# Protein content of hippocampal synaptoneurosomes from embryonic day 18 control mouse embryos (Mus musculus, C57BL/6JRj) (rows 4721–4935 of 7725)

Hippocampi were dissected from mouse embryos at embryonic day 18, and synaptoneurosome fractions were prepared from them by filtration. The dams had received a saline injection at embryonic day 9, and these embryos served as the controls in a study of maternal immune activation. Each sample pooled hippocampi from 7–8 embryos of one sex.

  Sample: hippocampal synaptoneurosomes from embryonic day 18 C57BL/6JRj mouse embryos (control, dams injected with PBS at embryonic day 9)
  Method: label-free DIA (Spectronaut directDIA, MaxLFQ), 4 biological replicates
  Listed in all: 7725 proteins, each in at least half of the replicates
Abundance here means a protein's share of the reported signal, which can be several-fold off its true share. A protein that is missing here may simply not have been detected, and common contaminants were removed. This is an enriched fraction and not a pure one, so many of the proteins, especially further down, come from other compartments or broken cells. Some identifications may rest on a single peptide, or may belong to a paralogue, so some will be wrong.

Apom (Apolipoprotein M): 14 ppm, usual location: secreted; Pih1d1 (PIH1 domain-containing protein 1): 14 ppm, usual location: nucleus; Mpped2 (Metallophosphoesterase MPPED2): 14 ppm; Elp6 (Elongator complex protein 6): 14 ppm, usual location: cytoplasm and nucleus; Ttc5 (Tetratricopeptide repeat protein 5): 14 ppm, usual location: nucleus and cytoplasm; Slc25a28 (Mitoferrin-2): 14 ppm, usual location: mitochondrion; Setd3 (Actin-histidine N-methyltransferase): 14 ppm, usual location: cytoplasm and nucleus; Tbc1d20 (TBC1 domain family member 20): 14 ppm, usual location: membrane; Gtf2b (Transcription initiation factor IIB): 14 ppm, usual location: nucleus and chromosome; Iqgap2 (Ras GTPase-activating-like protein IQGAP2): 14 ppm; Aaas (Aladin): 14 ppm, usual location: nucleus and nuclear pore complex; Gne (Bifunctional UDP-N-acetylglucosamine 2-epimerase/N-acetylmannosamine kinase): 14 ppm, usual location: cytoplasm and cytosol; Becn1 (Beclin-1): 14 ppm, usual location: cytoplasm and Golgi; Golga3 (Golgin subfamily A member 3): 14 ppm, usual location: cytoplasm and Golgi; Tspan4 (Tetraspanin-4): 14 ppm, usual location: membrane; Sppl3 (Signal peptide peptidase-like 3): 14 ppm, usual location: endoplasmic reticulum and Golgi; Pmm2 (Phosphomannomutase 2): 14 ppm, usual location: cytoplasm; Spata22 (Spermatogenesis-associated protein 22): 14 ppm, usual location: chromosome; Hbs1l (HBS1-like protein): 14 ppm, usual location: cytoplasm; Cetn3 (Centrin-3): 14 ppm, usual location: cytoplasm and cytoskeleton; Lztfl1 (Leucine zipper transcription factor-like protein 1): 14 ppm, usual location: cytoplasm; Kctd4 (BTB/POZ domain-containing protein KCTD4): 14 ppm; Kirrel3 (Kin of IRRE-like protein 3): 14 ppm, usual location: cell membrane and cell projection; Lix1 (Protein limb expression 1 homolog): 14 ppm.
Zmiz1 (Zinc finger MIZ domain-containing protein 1): 14 ppm, usual location: nucleus and nucleoplasm; Mtfp1 (Mitochondrial fission process protein 1): 14 ppm, usual location: mitochondrion; Ndfip2 (NEDD4 family-interacting protein 2): 14 ppm, usual location: endosome membrane and Golgi; Zdhhc21 (Palmitoyltransferase ZDHHC21): 14 ppm, usual location: Golgi and cell membrane; Wnk3 (Serine/threonine-protein kinase WNK3): 14 ppm, usual location: cytoplasm; Mta3 (Metastasis-associated protein MTA3): 14 ppm, usual location: nucleus and cytoplasm; Nrn1 (Neuritin): 14 ppm, usual location: cell membrane and synapse; Svbp (Small vasohibin-binding protein): 14 ppm, usual location: cytoplasm and secreted; Ppp1r12b (Protein phosphatase 1 regulatory subunit 12B): 13 ppm, usual location: cytoplasm and cytoskeleton; Btbd8 (BTB/POZ domain-containing protein 8): 13 ppm, usual location: cell projection and axon; Zdhhc6 (Palmitoyltransferase ZDHHC6): 13 ppm, usual location: endoplasmic reticulum; Ndn (Necdin): 13 ppm, usual location: cytoplasm and nucleus; Safb (Scaffold attachment factor B1): 13 ppm, usual location: nucleus; Paqr3 (Progestin and adipoQ receptor family member 3): 13 ppm, usual location: Golgi; Pard3b (Partitioning defective 3 homolog B): 13 ppm, usual location: endomembrane system and cell junction; Fer (Tyrosine-protein kinase Fer): 13 ppm, usual location: cytoplasm and cytoskeleton; Urod (Uroporphyrinogen decarboxylase): 13 ppm, usual location: cytoplasm and cytosol; Papss1 (Bifunctional 3'-phosphoadenosine 5'-phosphosulfate synthase 1): 13 ppm; Mbd3 (Methyl-CpG-binding domain protein 3): 13 ppm, usual location: nucleus and chromosome; Tmem41a (Transmembrane protein 41A): 13 ppm, usual location: membrane; Lrrc20 (Leucine-rich repeat-containing protein 20): 13 ppm; Xrcc6 (X-ray repair cross-complementing protein 6): 13 ppm, usual location: nucleus and chromosome; Tns2 (Tensin-2): 13 ppm, usual location: cell junction and focal adhesion; Necab2 (N-terminal EF-hand calcium-binding protein 2): 13 ppm, usual location: cytoplasm and cell projection.
Ube2q1 (Ubiquitin-conjugating enzyme E2 Q1): 13 ppm, usual location: nucleus and cell projection; Ctsf (Cathepsin F): 13 ppm, usual location: lysosome; Pnp (Purine nucleoside phosphorylase): 13 ppm, usual location: cytoplasm; Zc3h4 (Zinc finger CCCH domain-containing protein 4): 13 ppm, usual location: chromosome; Tmem208 (Transmembrane protein 208): 13 ppm, usual location: endoplasmic reticulum; Lgalsl (Galectin-related protein): 13 ppm; Katnb1 (Katanin p80 WD40 repeat-containing subunit B1): 13 ppm, usual location: cytoplasm and cytoskeleton; Sez6l (Seizure 6-like protein): 13 ppm, usual location: cell membrane and endoplasmic reticulum; Chst10 (Carbohydrate sulfotransferase 10): 13 ppm, usual location: Golgi; Tigd5 (Tigger transposable element derived 5): 13 ppm, usual location: nucleus; Prpf40b (Pre-mRNA-processing factor 40 homolog B): 13 ppm, usual location: nucleus; Gab2 (GRB2-associated-binding protein 2): 13 ppm, usual location: cytoplasm and cell membrane; Sdk2 (Protein sidekick-2): 13 ppm, usual location: cell membrane and synapse; Rnd3 (Rho-related GTP-binding protein RhoE): 13 ppm, usual location: Golgi; Ptpre (Receptor-type tyrosine-protein phosphatase epsilon): 13 ppm, usual location: cell membrane and cytoplasm; Brix1 (Ribosome biogenesis protein BRX1 homolog): 13 ppm, usual location: nucleus and nucleolus; Tbc1d13 (TBC1 domain family member 13): 13 ppm, usual location: membrane and cytoplasm; Ppp2r5a (Serine/threonine-protein phosphatase 2A 56 kDa regulatory subunit alpha isoform): 13 ppm, usual location: cytoplasm and nucleus; Fkbp2 (Peptidyl-prolyl cis-trans isomerase FKBP2): 13 ppm, usual location: endoplasmic reticulum; Ndel1 (Nuclear distribution protein nudE-like 1): 13 ppm, usual location: cytoplasm and cytoskeleton; Pde4dip (Myomegalin): 13 ppm, usual location: cytoplasm and cytoskeleton; Hmga1 (High mobility group protein HMG-I/HMG-Y): 13 ppm, usual location: nucleus and chromosome; Gtpbp4 (GTP-binding protein 4): 13 ppm, usual location: nucleus and nucleolus; P4ha3 (Prolyl 4-hydroxylase subunit alpha-3): 13 ppm, usual location: endoplasmic reticulum.
Cbx1 (Chromobox protein homolog 1): 13 ppm, usual location: nucleus; Tfcp2 (Alpha-globin transcription factor CP2): 13 ppm, usual location: nucleus; Pi4kb (Phosphatidylinositol 4-kinase beta): 13 ppm, usual location: endomembrane system and mitochondrion; Ddr2 (Discoidin domain-containing receptor 2): 13 ppm, usual location: cell membrane; H6pd (GDH/6PGL endoplasmic bifunctional protein): 13 ppm, usual location: endoplasmic reticulum; Mtrf1l (Peptide chain release factor 1-like, mitochondrial): 13 ppm, usual location: mitochondrion; Mpv17l2 (Mpv17-like protein 2): 13 ppm, usual location: membrane and mitochondrion; Limk1 (LIM domain kinase 1): 13 ppm, usual location: cytoplasm and nucleus; Mpp7 (MAGUK p55 subfamily member 7): 13 ppm, usual location: membrane and lateral cell membrane; Spock3 (Testican-3): 13 ppm, usual location: secreted and extracellular space; Eif2ak3 (Eukaryotic translation initiation factor 2-alpha kinase 3): 13 ppm, usual location: endoplasmic reticulum; Irf3 (Interferon regulatory factor 3): 13 ppm, usual location: cytoplasm and nucleus; Q6PIU9 (Uncharacterized protein FLJ45252 homolog): 13 ppm; Znf593 (Zinc finger protein 593): 13 ppm, usual location: nucleus and nucleolus; Arl8b (ADP-ribosylation factor-like protein 8B): 13 ppm, usual location: late endosome membrane and lysosome; Rcc1l (RCC1-like G exchanging factor-like protein): 13 ppm, usual location: mitochondrion; Cnot7 (CCR4-NOT transcription complex subunit 7): 13 ppm, usual location: nucleus and cytoplasm; Ighmbp2 (DNA-binding protein SMUBP-2): 13 ppm, usual location: nucleus and cytoplasm; Tmem161a (Transmembrane protein 161A): 13 ppm, usual location: membrane; Cux1 (Protein CASP): 13 ppm, usual location: Golgi; Acvr1b (Activin receptor type-1B): 13 ppm, usual location: cell membrane; Raet1d (Retinoic acid early-inducible protein 1-delta): 13 ppm, usual location: cell membrane; Lingo2 (Leucine-rich repeat and immunoglobulin-like domain-containing nogo receptor-interacting protein 2): 13 ppm, usual location: membrane; Kpna1 (Importin subunit alpha-5): 13 ppm, usual location: cytoplasm and nucleus.
Ankrd44 (Serine/threonine-protein phosphatase 6 regulatory ankyrin repeat subunit B): 13 ppm; Pogk (Pogo transposable element with KRAB domain): 13 ppm, usual location: nucleus; Trir (Telomerase RNA component interacting RNase): 13 ppm; Eya3 (Protein phosphatase EYA3): 13 ppm, usual location: cytoplasm and nucleus; Rap2b (Ras-related protein Rap-2b): 13 ppm, usual location: recycling endosome membrane; Hagh (Hydroxyacylglutathione hydrolase, mitochondrial): 13 ppm, usual location: mitochondrion and cytoplasm; Arfgap3 (ADP-ribosylation factor GTPase-activating protein 3): 13 ppm, usual location: cytoplasm and Golgi; Trafd1 (TRAF-type zinc finger domain-containing protein 1): 13 ppm; Mrpl51 (Large ribosomal subunit protein mL51): 13 ppm, usual location: mitochondrion; Shc3 (SHC-transforming protein 3): 13 ppm; Sephs1 (Selenide, water dikinase 1): 13 ppm, usual location: cell membrane and nucleus; Tafazzin (Tafazzin): 13 ppm, usual location: mitochondrion; Sumo2 (Small ubiquitin-related modifier 2): 13 ppm, usual location: nucleus and pml body; Palld (Palladin): 13 ppm, usual location: cytoplasm and cytoskeleton; Gtf2h2 (General transcription factor IIH subunit 2): 13 ppm, usual location: nucleus; Cavin2 (Caveolae-associated protein 2): 13 ppm, usual location: cytoplasm and cytosol; Ak5 (Adenylate kinase isoenzyme 5): 13 ppm, usual location: cytoplasm; Alkbh6 (Probable RNA/DNA demethylase ALKBH6): 13 ppm, usual location: cytoplasm and nucleus; Xrcc5 (X-ray repair cross-complementing protein 5): 13 ppm, usual location: nucleus and nucleolus; Qrich1 (Transcriptional regulator QRICH1): 13 ppm, usual location: nucleus and cytoplasm; Nifk (MKI67 FHA domain-interacting nucleolar phosphoprotein): 13 ppm, usual location: nucleus and nucleolus; Alg1 (Chitobiosyldiphosphodolichol beta-mannosyltransferase): 13 ppm, usual location: endoplasmic reticulum; Nme7 (Nucleoside diphosphate kinase homolog 7): 13 ppm, usual location: cytoplasm and cytoskeleton; Gabra5 (Gamma-aminobutyric acid receptor subunit alpha-5): 13 ppm, usual location: postsynaptic cell membrane and cell membrane.
Snf8 (Vacuolar-sorting protein SNF8): 13 ppm, usual location: cytoplasm and endosome membrane; Bloc1s3 (Biogenesis of lysosome-related organelles complex 1 subunit 3): 13 ppm, usual location: cytoplasm; Ormdl1 (ORM1-like protein 1): 13 ppm, usual location: endoplasmic reticulum; Mospd3 (Motile sperm domain-containing protein 3): 13 ppm, usual location: membrane; Vps13c (Intermembrane lipid transfer protein VPS13C): 13 ppm, usual location: mitochondrion and lipid droplet; Samd15 (Sterile alpha motif domain-containing protein 15): 13 ppm; Entpd6 (Ectonucleoside triphosphate diphosphohydrolase 6): 13 ppm, usual location: Golgi and secreted; Sf3b4 (Splicing factor 3B subunit 4): 13 ppm, usual location: nucleus; Celf4 (CUGBP Elav-like family member 4): 13 ppm, usual location: nucleus and cytoplasm; Tmem100 (Transmembrane protein 100): 13 ppm, usual location: cell membrane and membrane; Uck1 (Uridine-cytidine kinase 1): 13 ppm; Prorp (Mitochondrial ribonuclease P catalytic subunit): 13 ppm, usual location: mitochondrion; Eif1 (Eukaryotic translation initiation factor 1): 13 ppm, usual location: cytoplasm; Magi3 (Membrane-associated guanylate kinase, WW and PDZ domain-containing protein 3): 13 ppm, usual location: cell membrane and cell junction; Rnf2 (E3 ubiquitin-protein ligase RING2): 13 ppm, usual location: nucleus and cytoplasm; Appl2 (DCC-interacting protein 13-beta): 13 ppm, usual location: early endosome membrane and nucleus; Inpp1 (Inositol polyphosphate 1-phosphatase): 13 ppm; Taf6l (TAF6-like RNA polymerase II p300/CBP-associated factor-associated factor 65 kDa subunit 6L): 13 ppm, usual location: nucleus; Bltp2 (Bridge-like lipid transfer protein family member 2): 13 ppm, usual location: cell membrane and endoplasmic reticulum; Eps8l1 (Epidermal growth factor receptor kinase substrate 8-like protein 1): 13 ppm, usual location: cytoplasm; Zdhhc18 (Palmitoyltransferase ZDHHC18): 13 ppm, usual location: Golgi; Rps19bp1 (Active regulator of SIRT1): 13 ppm, usual location: nucleus and nucleolus; Nrf1 (Nuclear respiratory factor 1): 13 ppm, usual location: nucleus; St6galnac5 (Alpha-N-acetylgalactosaminide alpha-2,6-sialyltransferase 5): 13 ppm, usual location: Golgi.
Unc5b (Netrin receptor UNC5B): 13 ppm, usual location: cell membrane and membrane raft; Syndig1 (Synapse differentiation-inducing gene protein 1): 13 ppm, usual location: cell membrane and early endosome membrane; Slc35a5 (UDP-sugar transporter protein SLC35A5): 13 ppm, usual location: Golgi; Dgkz (Diacylglycerol kinase zeta): 13 ppm, usual location: nucleus and cytoplasm; Klhdc8b (Kelch domain-containing protein 8B): 13 ppm, usual location: cytoplasm and midbody; Plxdc2 (Plexin domain-containing protein 2): 13 ppm, usual location: membrane; Ift122 (Intraflagellar transport protein 122 homolog): 13 ppm, usual location: cell projection and cilium; Sec24a (Protein transport protein Sec24A): 13 ppm, usual location: cytoplasmic vesicle and copii-coated vesicle membrane; Cpne4 (Copine-4): 13 ppm; Mb21d2 (Nucleotidyltransferase MB21D2): 13 ppm; Dcbld2 (Discoidin, CUB and LCCL domain-containing protein 2): 13 ppm, usual location: membrane; Thrap3 (Thyroid hormone receptor-associated protein 3): 13 ppm, usual location: nucleus and nucleoplasm; Fam32a (Protein FAM32A): 13 ppm, usual location: nucleus; Eif1ax (Eukaryotic translation initiation factor 1A, X-chromosomal): 13 ppm, usual location: cytoplasm; Tspyl4 (Testis-specific Y-encoded-like protein 4): 13 ppm; Rnf167 (E3 ubiquitin-protein ligase RNF167): 13 ppm, usual location: lysosome and endosome membrane; Baz1b (Tyrosine-protein kinase BAZ1B): 13 ppm, usual location: nucleus; Chga (Chromogranin-A): 12 ppm, usual location: cytoplasmic vesicle and secretory vesicle; Chgb (Secretogranin-1): 12 ppm, usual location: secreted; Prpf38a (Pre-mRNA-splicing factor 38A): 12 ppm, usual location: nucleus; Ankrd28 (Serine/threonine-protein phosphatase 6 regulatory ankyrin repeat subunit A): 12 ppm, usual location: nucleus and nucleoplasm; Gtf2e1 (General transcription factor IIE subunit 1): 12 ppm, usual location: nucleus; Pygl (Glycogen phosphorylase, liver form): 12 ppm, usual location: cytoplasm and cytosol; Tfb2m (Dimethyladenosine transferase 2, mitochondrial): 12 ppm, usual location: mitochondrion.
Rab34 (Ras-related protein Rab-34): 12 ppm, usual location: cytoplasm and Golgi; Tmem67 (Meckelin): 12 ppm, usual location: cell membrane and endoplasmic reticulum; Anapc7 (Anaphase-promoting complex subunit 7): 12 ppm, usual location: cytoplasm and cytoskeleton; Rbm27 (RNA-binding protein 27): 12 ppm, usual location: cytoplasm and nucleus; Nf2 (Merlin): 12 ppm, usual location: cell membrane and cell projection; Nxf1 (Nuclear RNA export factor 1): 12 ppm, usual location: nucleus and nucleoplasm; Kctd3 (BTB/POZ domain-containing protein KCTD3): 12 ppm, usual location: cell membrane; Cggbp1 (CGG triplet repeat-binding protein 1): 12 ppm, usual location: nucleus; Wdr19 (WD repeat-containing protein 19): 12 ppm, usual location: cell projection and cilium; Morf4l2 (Mortality factor 4-like protein 2): 12 ppm, usual location: nucleus; Wdr24 (GATOR2 complex protein WDR24): 12 ppm, usual location: lysosome; Kdm3b (Lysine-specific demethylase 3B): 12 ppm, usual location: nucleus; Tm7sf2 (Delta(14)-sterol reductase TM7SF2): 12 ppm, usual location: endoplasmic reticulum and microsome membrane; Adam23 (Disintegrin and metalloproteinase domain-containing protein 23): 12 ppm, usual location: cell membrane and secreted; Iah1 (Isoamyl acetate-hydrolyzing esterase 1 homolog): 12 ppm; Ephb4 (Ephrin type-B receptor 4): 12 ppm, usual location: cell membrane; Q0VG49 (Uncharacterized protein C15orf61 homolog): 12 ppm, usual location: secreted; Lpar2 (Lysophosphatidic acid receptor 2): 12 ppm, usual location: cell surface and cell membrane; Tbpl1 (TATA box-binding protein-like 1): 12 ppm, usual location: cytoplasm and nucleus; Atp13a2 (Polyamine-transporting ATPase 13A2): 12 ppm, usual location: lysosome and late endosome membrane; Mmp17 (Matrix metalloproteinase-17): 12 ppm, usual location: cell membrane and secreted; Efhb (EF-hand domain-containing family member B): 12 ppm, usual location: cytoplasm and cytoskeleton; C2cd4c (C2 calcium-dependent domain-containing protein 4C): 12 ppm; Desi1 (Desumoylating isopeptidase 1): 12 ppm, usual location: cytoplasm and nucleus.
Rft1 (Man(5)GlcNAc(2)-PP-dolichol translocation protein RFT1): 12 ppm, usual location: endoplasmic reticulum; Jam2 (Junctional adhesion molecule B): 12 ppm, usual location: cell membrane and cell junction; Slitrk4 (SLIT and NTRK-like protein 4): 12 ppm, usual location: membrane and cell membrane; Kiaa0319 (Dyslexia-associated protein KIAA0319 homolog): 12 ppm, usual location: cell membrane and early endosome membrane; Apip (Methylthioribulose-1-phosphate dehydratase): 12 ppm, usual location: cytoplasm; Tmtc4 (Protein O-mannosyl-transferase TMTC4): 12 ppm, usual location: membrane and endoplasmic reticulum; Farp2 (FERM, ARHGEF and pleckstrin domain-containing protein 2): 12 ppm; Rap1gap (Rap1 GTPase-activating protein 1): 12 ppm, usual location: Golgi; Slc38a2 (Sodium-coupled neutral amino acid symporter 2): 12 ppm, usual location: cell membrane; Snx30 (Sorting nexin-30): 12 ppm, usual location: early endosome membrane; Sh3bp2 (SH3 domain-binding protein 2): 12 ppm; Ptp4a3 (Protein tyrosine phosphatase type IVA 3): 12 ppm, usual location: cell membrane and early endosome; Morn4 (MORN repeat-containing protein 4): 12 ppm, usual location: cytoplasm and cell projection; Mfsd9 (Major facilitator superfamily domain-containing protein 9): 12 ppm, usual location: membrane; Isoc2a (Isochorismatase domain-containing protein 2A): 12 ppm, usual location: cytoplasm and nucleus; Slc16a3 (Monocarboxylate transporter 4): 12 ppm, usual location: cell membrane and basolateral cell membrane; Bcl11a (BCL11 transcription factor A): 12 ppm, usual location: cytoplasm and nucleus; Tmem267 (Transmembrane protein 267): 12 ppm, usual location: membrane; Tomm7 (Mitochondrial import receptor subunit TOM7 homolog): 12 ppm, usual location: mitochondrion; Dnaaf5 (Dynein axonemal assembly factor 5): 12 ppm, usual location: cytoplasm and cytoplasmic granule; Mrtfb (Myocardin-related transcription factor B): 12 ppm, usual location: nucleus; Unc119 (Protein unc-119 homolog A): 12 ppm, usual location: cytoplasm and cytoskeleton; Parva (Alpha-parvin): 12 ppm, usual location: cell junction and focal adhesion.